== P0DN76 (Splicing factor U2AF 35 kDa subunit-like protein), Homo sapiens ==

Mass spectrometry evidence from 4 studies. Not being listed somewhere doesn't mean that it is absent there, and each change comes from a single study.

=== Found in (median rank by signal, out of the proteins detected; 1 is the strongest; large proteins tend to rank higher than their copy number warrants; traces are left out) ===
• A549-ACE2 cells (Homo sapiens with Severe acute respiratory syndrome coronavirus 2) — #2000 of 6300 (1 study)
• A549-ACE2 cells — #2000 of 6300 (1 study)
• osteosarcoma cells — #3600 of 7100 (1 study)
• giant cell tumor of bone cells — #3900 of 7000 (1 study)
• osteoblasts — #4100 of 7100 (1 study)
• bone marrow mesenchymal stem cells — #4300 of 7100 (1 study)

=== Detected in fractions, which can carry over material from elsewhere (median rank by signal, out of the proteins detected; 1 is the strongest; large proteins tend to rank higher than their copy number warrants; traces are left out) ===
• K562 cells, NP-40-soluble fraction — #650 of 5400 (1 study)
• Huh7 cells, nucleus — #1200 of 4200 (1 study)
• Huh7 cells, cytoplasm — #1500 of 5700 (1 study)

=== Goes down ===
• heat shock (0 h recovery) vs mock shock, in NP-40-soluble proteins of human K562 cells: 1.4x (n=3)
• heat shock (1 h recovery) vs mock shock, in NP-40-soluble proteins of human K562 cells: 1.3x (n=3)

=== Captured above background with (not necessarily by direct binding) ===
• anti-SND1 pull-down vs IgG, uninfected cells, in co-immunoprecipitations from human A549-ACE2 cells: 5.3x (n=2)
• anti-SND1 pull-down vs IgG, SARS-CoV-2 infected cells, in co-immunoprecipitations from human A549-ACE2 cells: 4.8x (n=2)